**rpap3 – RNA polymerase II-associated protein 3 in Xenopus laevis**

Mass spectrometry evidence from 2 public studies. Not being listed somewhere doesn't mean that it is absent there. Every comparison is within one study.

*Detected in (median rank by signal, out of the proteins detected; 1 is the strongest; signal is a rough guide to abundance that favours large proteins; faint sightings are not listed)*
oocytes [#2200 of 5100 (1 study)]

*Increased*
Xenopus laevis A6-MCI kidney epithelial cells (inducible Multicilin); dexamethasone (48 h) vs not induced: 2.1× (n=3)
Xenopus laevis A6-MCI kidney epithelial cells (inducible Multicilin); dexamethasone (72 h) vs not induced: 2.5× (n=3)